## Drosophila melanogaster GH03305p (Phgdh) [Q9VKI8]

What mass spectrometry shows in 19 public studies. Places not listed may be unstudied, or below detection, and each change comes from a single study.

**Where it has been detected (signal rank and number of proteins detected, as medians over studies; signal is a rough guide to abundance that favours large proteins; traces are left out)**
- embryo  no. 110 of 1600 (1 study)
- head  no. 280 of 5300 (3 studies, 140 to 300)
- whole body  no. 260 of 4300 (2 studies, 230 to 280)
- prepupa  no. 400 of 6900 (1 study)
- testis  no. 470 of 5700 (1 study)
- larva  no. 700 of 5100 (2 studies, 640 to 760)
- male accessory gland  no. 460 of 1500 (1 study)
- midgut  no. 470 of 1400 (3 studies, 190 to 770)
- flight muscle  no. 620 of 2200 (1 study)
- S2R+ cells  no. 1000 of 4200 (1 study)
- female reproductive tract  no. 660 of 1700 (1 study)

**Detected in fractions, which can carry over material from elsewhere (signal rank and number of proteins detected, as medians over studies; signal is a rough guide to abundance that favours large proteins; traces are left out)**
- L2-4 cells, cytoplasm  no. 200 of 3300 (1 study)
- brain, mitochondria  no. 220 of 2000 (1 study)
- L2-4 cells, membranes  no. 370 of 3900 (1 study)
- L2-4 cells, chromatin  no. 450 of 3400 (1 study)
- L2-4 cells, soluble nuclear extract  no. 490 of 3800 (1 study)

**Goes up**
- dissected guts of adult male Drosophila melanogaster; P. entomophila infection (6 h) vs uninfected: 1.8-fold (n=5)
- dissected guts of adult male Drosophila melanogaster; P. entomophila infection (16 h) vs uninfected: 1.8-fold (n=5)
- dissected guts of adult female Drosophila melanogaster; P. entomophila infection (16 h) vs uninfected: 2-fold (n=5)

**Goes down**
- wing imaginal discs of third-instar larvae of Drosophila melanogaster; RpS3 heterozygous mutant vs wild type: 2.2-fold (n=3)

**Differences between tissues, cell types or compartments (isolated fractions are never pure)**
- Drosophila melanogaster; jump muscle vs flight muscle: 1.6-fold higher (n=2)